Gallus gallus Aldo_ket_red domain-containing protein (LOC418170) [E1BVD1]

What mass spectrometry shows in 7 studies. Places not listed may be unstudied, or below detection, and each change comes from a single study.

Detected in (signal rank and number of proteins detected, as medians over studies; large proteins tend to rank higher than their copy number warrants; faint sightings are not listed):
- liver [no. 480 of 5300 (1 study)]
- breast muscle [no. 280 of 1300 (1 study)]
- brain [no. 920 of 6300 (1 study)]
- midbrain [no. 940 of 5800 (1 study)]
- DT40 cells [no. 1000 of 6100 (1 study)]
- bursa of Fabricius (Gallus gallus with Reticuloendotheliosis virus) [no. 1200 of 5600 (1 study)]
- chondrogenic micromass culture [no. 1400 of 5900 (1 study)]

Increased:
- chondrogenic micromass cultures from chicken embryonic limb bud chondroprogenitor cells | day 15 vs day 1 of chondrogenic culture | 1.8× (n=3)
- chondrogenic micromass cultures from chicken embryonic limb bud chondroprogenitor cells | day 6 vs day 1 of chondrogenic culture | 2.3× (n=3)